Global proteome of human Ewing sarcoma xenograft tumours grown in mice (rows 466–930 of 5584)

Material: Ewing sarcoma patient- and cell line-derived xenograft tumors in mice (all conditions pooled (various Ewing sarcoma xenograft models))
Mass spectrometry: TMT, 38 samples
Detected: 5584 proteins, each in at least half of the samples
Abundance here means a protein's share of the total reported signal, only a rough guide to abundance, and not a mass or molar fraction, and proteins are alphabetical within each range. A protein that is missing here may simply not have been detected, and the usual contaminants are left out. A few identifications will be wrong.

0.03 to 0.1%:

| gene | protein |
| --- | --- |
| ABCF1 | ATP-binding cassette sub-family F member 1 |
| ACAA2 | 3-ketoacyl-CoA thiolase, mitochondrial |
| ACAD9 | Complex I assembly factor ACAD9, mitochondrial |
| ACTR1A | Alpha-centractin |
| ACTR2 | Actin-related protein 2 |
| ADH5 | Alcohol dehydrogenase class-3 |
| ADSL | Adenylosuccinate lyase |
| ADSS2 | Adenylosuccinate synthetase isozyme 2 |
| AFG3L2 | Mitochondrial inner membrane m-AAA protease component AFG3L2 |
| AIFM1 | Apoptosis-inducing factor 1, mitochondrial |
| AK2 | Adenylate kinase 2, mitochondrial |
| ALDH18A1 | Delta-1-pyrroline-5-carboxylate synthase |
| ALDH1A1 | Aldehyde dehydrogenase 1A1 |
| ALDH2 | Aldehyde dehydrogenase, mitochondrial |
| ANKFY1 | Rabankyrin-5 |
| ANP32B | Acidic leucine-rich nuclear phosphoprotein 32 family member B |
| ANP32E | Acidic leucine-rich nuclear phosphoprotein 32 family member E |
| AP2A1 | AP-2 complex subunit alpha-1 |
| AP2A2 | AP-2 complex subunit alpha-2 |
| AP3B1 | AP-3 complex subunit beta-1 |
| API5 | Apoptosis inhibitor 5 |
| APRT | Adenine phosphoribosyltransferase |
| ARCN1 | Coatomer subunit delta |
| ARHGDIA | Rho GDP-dissociation inhibitor 1 |
| ARHGEF1 | Rho guanine nucleotide exchange factor 1 |
| ARPC2 | Actin-related protein 2/3 complex subunit 2 |
| ATAD3A | ATPase family AAA domain-containing protein 3A |
| ATP5PB | ATP synthase peripheral stalk subunit b, mitochondrial |
| ATP5PO | ATP synthase peripheral stalk subunit OSCP, mitochondrial |
| ATP6V1A | V-type proton ATPase catalytic subunit A |
| ATXN10 | Ataxin-10 |
| BAZ1B | Tyrosine-protein kinase BAZ1B |
| BCLAF1 | Bcl-2-associated transcription factor 1 |
| BLMH | Bleomycin hydrolase |
| BTF3 | Transcription factor BTF3 |
| BUB3 | Mitotic checkpoint protein BUB3 |
| BZW1 | eIF5-mimic protein 2 |
| CALU | Calumenin |
| CAPN1 | Calpain-1 catalytic subunit |
| CAPN2 | Calpain-2 catalytic subunit |
| CAPZA1 | F-actin-capping protein subunit alpha-1 |
| CAPZB | F-actin-capping protein subunit beta |
| CBX3 | Chromobox protein homolog 3 |
| CDC37 | Hsp90 co-chaperone Cdc37 |
| CDC42 | Cell division control protein 42 homolog |
| CDK1 | Cyclin-dependent kinase 1 |
| CHD3 | Chromodomain-helicase-DNA-binding protein 3 |
| CMBL | Carboxymethylenebutenolidase homolog |
| CNDP2 | Cytosolic non-specific dipeptidase |
| CNOT1 | CCR4-NOT transcription complex subunit 1 |
| COL12A1 | Collagen alpha-1(XII) chain |
| COPB2 | Coatomer subunit beta' |
| COPE | Coatomer subunit epsilon |
| COPG2 | Coatomer subunit gamma-2 |
| COPS2 | COP9 signalosome complex subunit 2 |
| COPS4 | COP9 signalosome complex subunit 4 |
| CORO1C | Coronin-1C |
| COX5A | Cytochrome c oxidase subunit 5A, mitochondrial |
| CPNE3 | Copine-3 |
| CPT1A | Carnitine O-palmitoyltransferase 1, liver isoform |
| CSRP1 | Cysteine and glycine-rich protein 1 |
| CSTF3 | Cleavage stimulation factor subunit 3 |
| CTNNBL1 | Beta-catenin-like protein 1 |
| CTNND1 | Catenin delta-1 |
| CTPS1 | CTP synthase 1 |
| CUL1 | Cullin-1 |
| CUL4B | Cullin-4B |
| CUL5 | Cullin-5 |
| CYB5R3 | NADH-cytochrome b5 reductase 3 |
| CYP4F22 | Ultra-long-chain fatty acid omega-hydroxylase |
| DCTN2 | Dynactin subunit 2 |
| DDOST | Dolichyl-diphosphooligosaccharide--protein glycosyltransferase 48 kDa subunit |
| DDX18 | ATP-dependent RNA helicase DDX18 |
| DDX23 | Probable ATP-dependent RNA helicase DDX23 |
| DDX46 | Probable ATP-dependent RNA helicase DDX46 |
| DDX6 | Probable ATP-dependent RNA helicase DDX6 |
| DECR1 | 2,4-dienoyl-CoA reductase [(3E)-enoyl-CoA-producing], mitochondrial |
| DEK | Protein DEK |
| DHX30 | ATP-dependent RNA helicase DHX30 |
| DKC1 | H/ACA ribonucleoprotein complex subunit DKC1 |
| DLST | Dihydrolipoyllysine-residue succinyltransferase component of 2-oxoglutarate dehydrogenase complex, mitochondrial |
| DNAJA1 | DnaJ homolog subfamily A member 1 |
| DNAJA2 | DnaJ homolog subfamily A member 2 |
| DNAJC7 | DnaJ homolog subfamily C member 7 |
| DNMT1 | DNA (cytosine-5)-methyltransferase 1 |
| DPP3 | Dipeptidyl peptidase 3 |
| DSTN | Destrin |
| EHD1 | EH domain-containing protein 1 |
| EIF2S2 | Eukaryotic translation initiation factor 2 subunit 2 |
| EIF2S3 | Eukaryotic translation initiation factor 2 subunit 3 |
| EIF3D | Eukaryotic translation initiation factor 3 subunit D |
| EIF3G | Eukaryotic translation initiation factor 3 subunit G |
| EIF3H | Eukaryotic translation initiation factor 3 subunit H |
| EIF3I | Eukaryotic translation initiation factor 3 subunit I |
| EIF3J | Eukaryotic translation initiation factor 3 subunit J |
| EIF3L | Eukaryotic translation initiation factor 3 subunit L |
| EIF3M | Eukaryotic translation initiation factor 3 subunit M |
| EIF4A3 | Eukaryotic initiation factor 4A-III |
| EIF4B | Eukaryotic translation initiation factor 4B |
| EIF5 | Eukaryotic translation initiation factor 5 |
| ELP1 | Elongator complex protein 1 |
| EMILIN1 | EMILIN-1 |
| EPB41 | Protein 4.1 |
| ERLIN2 | Erlin-2 |
| ERP29 | Endoplasmic reticulum resident protein 29 |
| ETF1 | Eukaryotic peptide chain release factor subunit 1 |
| ETFA | Electron transfer flavoprotein subunit alpha, mitochondrial |
| EXOSC10 | Exosome complex component 10 |
| EZR | Ezrin |
| FABP5 | Fatty acid-binding protein 5 |
| FARSA | Phenylalanine--tRNA ligase alpha subunit |
| FBL | rRNA 2'-O-methyltransferase fibrillarin |
| FEN1 | Flap endonuclease 1 |
| FGG | Fibrinogen gamma chain |
| FUBP3 | Far upstream element-binding protein 3 |
| FXR1 | RNA-binding protein FXR1 |
| GEMIN5 | Gem-associated protein 5 |
| GLO1 | Lactoylglutathione lyase |
| GLOD4 | Glyoxalase domain-containing protein 4 |
| GLRX3 | Glutaredoxin-3 |
| GLUD1 | Glutamate dehydrogenase 1, mitochondrial |
| GNAI2 | Guanine nucleotide-binding protein G(i) subunit alpha-2 |
| GNB1 | Guanine nucleotide-binding protein G(I)/G(S)/G(T) subunit beta-1 |
| GNL3 | Guanine nucleotide-binding protein-like 3 |
| GPD2 | Glycerol-3-phosphate dehydrogenase, mitochondrial |
| GSN | Gelsolin |
| GSPT1 | Eukaryotic peptide chain release factor GTP-binding subunit ERF3A |
| GSR | Glutathione reductase, mitochondrial |
| GSTM2 | Glutathione S-transferase Mu 2 |
| GSTO1 | Glutathione S-transferase omega-1 |
| GTPBP4 | GTP-binding protein 4 |
| H1-10 | Histone H1.10 |
| H1-3 | Histone H1.3 |
| H1-4 | Histone H1.4 |
| H2AZ2 | Histone H2A.V |
| H2BC18 | Histone H2B type 2-F |
| HARS1 | Histidine--tRNA ligase, cytoplasmic |
| HBE1 | Hemoglobin subunit epsilon |
| HCFC1 | Host cell factor 1 |
| HDAC1 | Histone deacetylase 1 |
| HMGB2 | High mobility group protein B2 |
| HNRNPH3 | Heterogeneous nuclear ribonucleoprotein H3 |
| HNRNPUL1 | Heterogeneous nuclear ribonucleoprotein U-like protein 1 |
| HPRT1 | Hypoxanthine-guanine phosphoribosyltransferase |
| HSD17B10 | 3-hydroxyacyl-CoA dehydrogenase type-2 |
| IARS2 | Isoleucine--tRNA ligase, mitochondrial |
| IGF2BP3 | Insulin-like growth factor 2 mRNA-binding protein 3 |
| IGF2R | Cation-independent mannose-6-phosphate receptor |
| IPO4 | Importin-4 |
| IPO9 | Importin-9 |
| ITGB1 | Integrin beta-1 |
| KARS1 | Lysine--tRNA ligase |
| KHDRBS1 | KH domain-containing, RNA-binding, signal transduction-associated protein 1 |
| KLC1 | Kinesin light chain 1 |
| KRT18 | Keratin, type I cytoskeletal 18 |
| LARP1 | La-related protein 1 |
| LASP1 | LIM and SH3 domain protein 1 |
| LMAN1 | Protein ERGIC-53 |
| LRP1 | Prolow-density lipoprotein receptor-related protein 1 |
| LRRC59 | Leucine-rich repeat-containing protein 59 |
| LUC7L2 | Putative RNA-binding protein Luc7-like 2 |
| MACF1 | Microtubule-actin cross-linking factor 1, isoforms 1/2/3/4/5 |
| MACROH2A1 | Core histone macro-H2A.1 |
| MAGED2 | Melanoma-associated antigen D2 |
| MAGOH | Protein mago nashi homolog |
| MAPT | Microtubule-associated protein tau |
| MARCKS | Myristoylated alanine-rich C-kinase substrate |
| MAT2A | S-adenosylmethionine synthase isoform type-2 |
| MIF | Macrophage migration inhibitory factor |
| MKI67 | Proliferation marker protein Ki-67 |
| MTA2 | Metastasis-associated protein MTA2 |
| MTDH | Protein LYRIC |
| MYL12B | Myosin regulatory light chain 12B |
| MYO1C | Unconventional myosin-Ic |
| NACA | Nascent polypeptide-associated complex subunit alpha |
| NCAPD2 | Condensin complex subunit 1 |
| NCBP1 | Nuclear cap-binding protein subunit 1 |
| NCKAP1 | Nck-associated protein 1 |
| NDUFA9 | NADH dehydrogenase [ubiquinone] 1 alpha subcomplex subunit 9, mitochondrial |
| NOLC1 | Nucleolar and coiled-body phosphoprotein 1 |
| NOMO2 | BOS complex subunit NOMO2 |
| NOP2 | 28S rRNA (cytosine(4447)-C(5))-methyltransferase |
| NSF | Vesicle-fusing ATPase |
| NSUN2 | RNA cytosine C(5)-methyltransferase NSUN2 |
| NUCKS1 | Nuclear ubiquitous casein and cyclin-dependent kinase substrate 1 |
| NUDC | Nuclear migration protein nudC |
| NUP133 | Nuclear pore complex protein Nup133 |
| NUP155 | Nuclear pore complex protein Nup155 |
| NUP98 | Nuclear pore complex protein Nup98-Nup96 |
| OPA1 | Dynamin-like GTPase OPA1, mitochondrial |
| OTUB1 | Ubiquitin thioesterase OTUB1 |
| PAFAH1B1 | Platelet-activating factor acetylhydrolase IB subunit beta |
| PCM1 | Pericentriolar material 1 protein |
| PDCD11 | Protein RRP5 homolog |
| PDHA1 | Pyruvate dehydrogenase E1 component subunit alpha, somatic form, mitochondrial |
| PDS5B | Sister chromatid cohesion protein PDS5 homolog B |
| PES1 | Pescadillo homolog |
| PFKL | ATP-dependent 6-phosphofructokinase, liver type |
| PFKP | ATP-dependent 6-phosphofructokinase, platelet type |
| PGM1 | Phosphoglucomutase-1 |
| PGM2L1 | Glucose 1,6-bisphosphate synthase |
| PITPNB | Phosphatidylinositol transfer protein beta isoform |
| PNN | Pinin |
| POLD1 | DNA polymerase delta catalytic subunit |
| POLR2B | DNA-directed RNA polymerase II subunit RPB2 |
| PPM1G | Protein phosphatase 1G |
| PPP1CA | Serine/threonine-protein phosphatase PP1-alpha catalytic subunit |
| PPP2CA | Serine/threonine-protein phosphatase 2A catalytic subunit alpha isoform |
| PPP2R2A | Serine/threonine-protein phosphatase 2A 55 kDa regulatory subunit B alpha isoform |
| PRDX3 | Thioredoxin-dependent peroxide reductase, mitochondrial |
| PREP | Prolyl endopeptidase |
| PRKAR2A | cAMP-dependent protein kinase type II-alpha regulatory subunit |
| PRMT5 | Protein arginine N-methyltransferase 5 |
| PRPF19 | Pre-mRNA-processing factor 19 |
| PRPF40A | Pre-mRNA-processing factor 40 homolog A |
| PRRC2C | Protein PRRC2C |
| PSMA2 | Proteasome subunit alpha type-2 |
| PSMA3 | Proteasome subunit alpha type-3 |
| PSMA4 | Proteasome subunit alpha type-4 |
| PSMA5 | Proteasome subunit alpha type-5 |
| PSMA6 | Proteasome subunit alpha type-6 |
| PSMA7 | Proteasome subunit alpha type-7 |
| PSMB1 | Proteasome subunit beta type-1 |
| PSMB7 | Proteasome subunit beta type-7 |
| PSMC4 | 26S proteasome regulatory subunit 6B |
| PSMC6 | 26S proteasome regulatory subunit 10B |
| PSMD12 | 26S proteasome non-ATPase regulatory subunit 12 |
| PSMD3 | 26S proteasome non-ATPase regulatory subunit 3 |
| PSMD5 | 26S proteasome non-ATPase regulatory subunit 5 |
| PSME2 | Proteasome activator complex subunit 2 |
| PSME3 | Proteasome activator complex subunit 3 |
| PSPC1 | Paraspeckle component 1 |
| PTGES3 | Prostaglandin E synthase 3 |
| PTPN13 | Tyrosine-protein phosphatase non-receptor type 13 |
| QARS1 | Glutamine--tRNA ligase |
| RAB2A | Ras-related protein Rab-2A |
| RAB5C | Ras-related protein Rab-5C |
| RAB7A | Ras-related protein Rab-7a |
| RAD23B | UV excision repair protein RAD23 homolog B |
| RALY | RNA-binding protein Raly |
| RANBP1 | Ran-specific GTPase-activating protein |
| RANGAP1 | Ran GTPase-activating protein 1 |
| RAP1B | Ras-related protein Rap-1b |
| RBBP4 | Histone-binding protein RBBP4 |
| RBM14 | RNA-binding protein 14 |
| RBM39 | RNA-binding protein 39 |
| RCC2 | Protein RCC2 |
| RHOA | Transforming protein RhoA |
| RO60 | RNA-binding protein RO60 |
| RPL10 | Large ribosomal subunit protein uL16 |
| RPL11 | Large ribosomal subunit protein uL5 |
| RPL13 | Large ribosomal subunit protein eL13 |
| RPL14 | Large ribosomal subunit protein eL14 |
| RPL15 | Large ribosomal subunit protein eL15 |
| RPL18 | Large ribosomal subunit protein eL18 |
| RPL19 | Large ribosomal subunit protein eL19 |
| RPL27 | Large ribosomal subunit protein eL27 |
| RPL27A | Large ribosomal subunit protein uL15 |
| RPL28 | Large ribosomal subunit protein eL28 |
| RPL31 | Large ribosomal subunit protein eL31 |
| RPL32 | Large ribosomal subunit protein eL32 |
| RPL34 | Large ribosomal subunit protein eL34 |
| RPL35 | Large ribosomal subunit protein uL29 |
| RPL8 | Large ribosomal subunit protein uL2 |
| RPL9 | Large ribosomal subunit protein uL6 |
| RPN2 | Dolichyl-diphosphooligosaccharide--protein glycosyltransferase subunit 2 |
| RPS10 | Small ribosomal subunit protein eS10 |
| RPS11 | Small ribosomal subunit protein uS17 |
| RPS13 | Small ribosomal subunit protein uS15 |
| RPS17 | Small ribosomal subunit protein eS17 |
| RPS18 | Small ribosomal subunit protein uS13 |
| RPS23 | Small ribosomal subunit protein uS12 |
| RPS24 | Small ribosomal subunit protein eS24 |
| RPS25 | Small ribosomal subunit protein eS25 |
| RPS5 | Small ribosomal subunit protein uS7 |
| RRP12 | RRP12-like protein |
| RTRAF | RNA transcription, translation and transport factor protein |
| RTTN | Rotatin |
| SAFB | Scaffold attachment factor B1 |
| SAFB2 | Scaffold attachment factor B2 |
| SAR1A | Small COPII coat GTPase SAR1A |
| SART3 | Spliceosome associated factor 3, U4/U6 recycling protein |
| SDHA | Succinate dehydrogenase [ubiquinone] flavoprotein subunit, mitochondrial |
| SEC24C | Protein transport protein Sec24C |
| SEC31A | Protein transport protein Sec31A |
| SEC63 | Translocation protein SEC63 homolog |
| SELENBP1 | Methanethiol oxidase |
| SF1 | Splicing factor 1 |
| SF3A3 | Splicing factor 3A subunit 3 |
| SKP1 | S-phase kinase-associated protein 1 |
| SMARCC1 | SWI/SNF complex subunit SMARCC1 |
| SMCHD1 | Structural maintenance of chromosomes flexible hinge domain-containing protein 1 |
| SMU1 | WD40 repeat-containing protein SMU1 |
| SNRPA1 | U2 small nuclear ribonucleoprotein A' |
| SNRPB | Small nuclear ribonucleoprotein-associated proteins B and B' |
| SNRPD2 | Small nuclear ribonucleoprotein Sm D2 |
| SNRPD3 | Small nuclear ribonucleoprotein Sm D3 |
| SNX2 | Sorting nexin-2 |
| SORD | Sorbitol dehydrogenase |
| SPAG9 | C-Jun-amino-terminal kinase-interacting protein 4 |
| SRP14 | Signal recognition particle 14 kDa protein |
| SRP54 | Signal recognition particle subunit SRP54 |
| SRP72 | Signal recognition particle subunit SRP72 |
| SRP9 | Signal recognition particle 9 kDa protein |
| SRRM2 | Serine/arginine repetitive matrix protein 2 |
| SRSF3 | Serine/arginine-rich splicing factor 3 |
| SRSF6 | Serine/arginine-rich splicing factor 6 |
| SRSF9 | Serine/arginine-rich splicing factor 9 |
| SSBP1 | Single-stranded DNA-binding protein, mitochondrial |
| STAG2 | Cohesin subunit SA-2 |
| STAT1 | Signal transducer and activator of transcription 1-alpha/beta |
| STAT3 | Signal transducer and activator of transcription 3 |
| STOML2 | Stomatin-like protein 2, mitochondrial |
| STT3A | Dolichyl-diphosphooligosaccharide--protein glycosyltransferase subunit STT3A |
| SUCLA2 | Succinate--CoA ligase [ADP-forming] subunit beta, mitochondrial |
| SUGT1 | Protein SGT1 homolog |
| SYMPK | Symplekin |
| SYNE2 | Nesprin-2 |
| TAGLN2 | Transgelin-2 |
| TBCA | Tubulin-specific chaperone A |
| TBCD | Tubulin-specific chaperone D |
| TCEA1 | Transcription elongation factor A protein 1 |
| TF | Serotransferrin |
| THUMPD1 | THUMP domain-containing protein 1 |
| TIMM44 | Mitochondrial import inner membrane translocase subunit TIM44 |
| TMED10 | Transmembrane emp24 domain-containing protein 10 |
| TNC | Tenascin |
| TP53BP1 | TP53-binding protein 1 |
| TPM2 | Tropomyosin beta chain |
| TPM4 | Tropomyosin alpha-4 chain |
| TPT1 | Translationally-controlled tumor protein |
| TRIM25 | E3 ubiquitin/ISG15 ligase TRIM25 |
| TTLL12 | Tubulin--tyrosine ligase-like protein 12 |
| TUBA4A | Tubulin alpha-4A chain |
| TUBB2A | Tubulin beta-2A chain |
| TXN | Thioredoxin |
| TXNL1 | Thioredoxin-like protein 1 |
| TXNRD1 | Thioredoxin reductase 1, cytoplasmic |
| U2AF2 | Splicing factor U2AF 65 kDa subunit |
| U2SURP | U2 snRNP-associated SURP motif-containing protein |
| UBA6 | Ubiquitin-like modifier-activating enzyme 6 |
| UBE2I | SUMO-conjugating enzyme UBC9 |
| UBE2V1 | Ubiquitin-conjugating enzyme E2 variant 1 |
| UGDH | UDP-glucose 6-dehydrogenase |
| UGGT1 | UDP-glucose:glycoprotein glucosyltransferase 1 |
| UGT3A2 | UDP-glucuronosyltransferase 3A2 |
| UMPS | Uridine 5'-monophosphate synthase |
| UNC45A | Protein unc-45 homolog A |
| UPF1 | Regulator of nonsense transcripts 1 |
| USP9X | Ubiquitin carboxyl-terminal hydrolase 9X |
| UTP20 | Small subunit processome component 20 homolog |
| VBP1 | Prefoldin subunit 3 |
| VPS35 | Vacuolar protein sorting-associated protein 35 |
| XPNPEP1 | Xaa-Pro aminopeptidase 1 |
| XPO7 | Exportin-7 |
| XRN2 | 5'-3' exoribonuclease 2 |
| YWHAB | 14-3-3 protein beta/alpha |
| YWHAH | 14-3-3 protein eta |

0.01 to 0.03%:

| gene | name |
| --- | --- |
| ACO1 | Cytoplasmic aconitate hydratase |
| ACTL6A | Actin-like protein 6A |
| ALYREF | THO complex subunit 4 |
| ANXA7 | Annexin A7 |
| APMAP | Adipocyte plasma membrane-associated protein |
| ARHGEF2 | Rho guanine nucleotide exchange factor 2 |
| ARL3 | ADP-ribosylation factor-like protein 3 |
| ATL3 | Atlastin-3 |
| ATP5ME | ATP synthase F(0) complex subunit e, mitochondrial |
| ATP6V1B2 | V-type proton ATPase subunit B, brain isoform |
| ATXN2L | Ataxin-2-like protein |
| C3 | Complement C3 |
| CAPG | Macrophage-capping protein |
| CAT | Catalase |
| CCAR1 | Cell division cycle and apoptosis regulator protein 1 |
| CDC5L | Cell division cycle 5-like protein |
| CHERP | Calcium homeostasis endoplasmic reticulum protein |
| CLASP1 | CLIP-associating protein 1 |
| COPS5 | COP9 signalosome complex subunit 5 |
| COX4I1 | Cytochrome c oxidase subunit 4 isoform 1, mitochondrial |
| CSNK2A1 | Casein kinase II subunit alpha |
| CYRIB | CYFIP-related Rac1 interactor B |
| DIAPH1 | Protein diaphanous homolog 1 |
| DNAJC13 | DnaJ homolog subfamily C member 13 |
| DYNC1LI1 | Cytoplasmic dynein 1 light intermediate chain 1 |
| EIF2A | Eukaryotic translation initiation factor 2A |
| EIF4H | Eukaryotic translation initiation factor 4H |
| ELAVL1 | ELAV-like protein 1 |
| ENO2 | Gamma-enolase |
| EXOC2 | Exocyst complex component 2 |
| FAM98B | Protein FAM98B |
| FBLN1 | Fibulin-1 |
| FDFT1 | Squalene synthase |
| GGH | Gamma-glutamyl hydrolase |
| GOT1 | Aspartate aminotransferase, cytoplasmic |
| GRPEL1 | GrpE protein homolog 1, mitochondrial |
| GSTK1 | Glutathione S-transferase kappa 1 |
| H1-0 | Histone H1.0 |
| HBZ | Hemoglobin subunit zeta |
| HIBCH | 3-hydroxyisobutyryl-CoA hydrolase, mitochondrial |
| HINT1 | Adenosine 5'-monophosphoramidase HINT1 |
| HNRNPA0 | Heterogeneous nuclear ribonucleoprotein A0 |
| HPX | Hemopexin |
| HSD17B4 | Peroxisomal multifunctional enzyme type 2 |
| IDE | Insulin-degrading enzyme |
| KPNA2 | Importin subunit alpha-1 |
| LAMB1 | Laminin subunit beta-1 |
| LGALS3BP | Galectin-3-binding protein |
| LUC7L3 | Luc7-like protein 3 |
| MAP1A | Microtubule-associated protein 1A |
| NAXE | NAD(P)H-hydrate epimerase |
| NDUFS2 | NADH dehydrogenase [ubiquinone] iron-sulfur protein 2, mitochondrial |
| NMT1 | Glycylpeptide N-tetradecanoyltransferase 1 |
| NUCB1 | Nucleobindin-1 |
| NUP107 | Nuclear pore complex protein Nup107 |
| OGA | Protein O-GlcNAcase |
| OXCT1 | Succinyl-CoA:3-ketoacid coenzyme A transferase 1, mitochondrial |
| OXSR1 | Serine/threonine-protein kinase OSR1 |
| PAPSS1 | Bifunctional 3'-phosphoadenosine 5'-phosphosulfate synthase 1 |
| PCBP2 | Poly(rC)-binding protein 2 |
| PGRMC1 | Membrane-associated progesterone receptor component 1 |
| PKP1 | Plakophilin-1 |
| POLR2A | DNA-directed RNA polymerase II subunit RPB1 |
| POR | NADPH--cytochrome P450 reductase |
| PPID | Peptidyl-prolyl cis-trans isomerase D |
| PPP1R12A | Protein phosphatase 1 regulatory subunit 12A |
| PPP6R3 | Serine/threonine-protein phosphatase 6 regulatory subunit 3 |
| PRPS1 | Ribose-phosphate pyrophosphokinase 1 |
| PUM3 | Pumilio homolog 3 |
| RAB11B | Ras-related protein Rab-11B |
| RAB14 | Ras-related protein Rab-14 |
| RAE1 | mRNA export factor RAE1 |
| RBM12 | RNA-binding protein 12 |
| RBM8A | RNA-binding protein 8A |
| RECQL | ATP-dependent DNA helicase Q1 |
| RPL21 | Large ribosomal subunit protein eL21 |
| RPL30 | Large ribosomal subunit protein eL30 |
| RPL35A | Large ribosomal subunit protein eL33 |
| RPL38 | Large ribosomal subunit protein eL38 |
| RPS14 | Small ribosomal subunit protein uS11 |
| SAMM50 | Sorting and assembly machinery component 50 homolog |
| SART1 | U4/U6.U5 tri-snRNP-associated protein 1 |
| SEPTIN11 | Septin-11 |
| SKIC3 | Superkiller complex protein 3 |
| SLC25A5 | ADP/ATP translocase 2 |
| SLC3A2 | Amino acid transporter heavy chain SLC3A2 |
| SLFN11 | Schlafen family member 11 |
| SMARCE1 | SWI/SNF-related matrix-associated actin-dependent regulator of chromatin subfamily E member 1 |
| SNRNP70 | U1 small nuclear ribonucleoprotein 70 kDa |
| SON | Protein SON |
| SPTBN2 | Spectrin beta chain, non-erythrocytic 2 |
| SRP68 | Signal recognition particle subunit SRP68 |
| SUCLG2 | Succinate--CoA ligase [GDP-forming] subunit beta, mitochondrial |
| SUPT5H | Transcription elongation factor SPT5 |
| TBC1D15 | TBC1 domain family member 15 |
| TES | Testin |
| THOC1 | THO complex subunit 1 |
| THOP1 | Thimet oligopeptidase |
| TNKS1BP1 | 182 kDa tankyrase-1-binding protein |
| TOMM40 | Mitochondrial import receptor subunit TOM40 homolog |
| TSR1 | Pre-rRNA-processing protein TSR1 homolog |
| TUBB3 | Tubulin beta-3 chain |
| TXNDC5 | Thioredoxin domain-containing protein 5 |
| UBR5 | E3 ubiquitin-protein ligase UBR5 |
| UFL1 | E3 UFM1-protein ligase 1 |
| UGP2 | UTP--glucose-1-phosphate uridylyltransferase |
| VPS4B | Vacuolar protein sorting-associated protein 4B |